Plasmodium falciparum Uncharacterized protein (PF3D7_0108300)

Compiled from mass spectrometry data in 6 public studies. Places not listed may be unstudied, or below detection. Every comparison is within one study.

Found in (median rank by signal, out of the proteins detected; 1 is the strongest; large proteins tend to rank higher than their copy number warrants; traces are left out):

• asexual blood stage (Plasmodium falciparum with Homo sapiens)	rank 410 of 5900 (1 study)
• cultured cells	rank 460 of 3800 (2 studies, 450 to 460)
• gametocytes	rank 580 of 4300 (1 study)
• cultured cells (Plasmodium falciparum with Homo sapiens)	rank 730 of 2500 (1 study)
• stage V gametocytes	rank 1400 of 2300 (1 study)

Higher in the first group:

• Plasmodium falciparum parasites in cultured human red blood cells, whole cell lysate | GID2 knockout vs wild type | 1.6-fold (n=5)

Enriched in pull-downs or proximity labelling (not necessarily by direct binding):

• streptavidin pull-downs from Plasmodium falciparum PfPhIL1-BirA-GFP blood-stage parasites vs streptavidin pull-downs from Plasmodium falciparum 3D7 blood-stage parasites | PhIL1-BirA-GFP with biotin vs wild-type 3D7 with biotin | 2.7-fold (n=2)